# SOD2 – Superoxide dismutase [Mn], mitochondrial in Callithrix jacchus

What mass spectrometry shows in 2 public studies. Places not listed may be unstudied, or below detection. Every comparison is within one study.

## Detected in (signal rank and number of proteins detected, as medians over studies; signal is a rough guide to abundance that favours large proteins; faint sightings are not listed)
• testis | no. 360 of 2500 (1 study)
• testicular peritubular cells | no. 600 of 2200 (1 study)

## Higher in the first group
• immortalized marmoset testicular peritubular cells (iMKTPC) in culture; bleomycin (25 µg/ml, 24 h, analysed after 10 days) vs DMSO vehicle: 4.7× (n=4)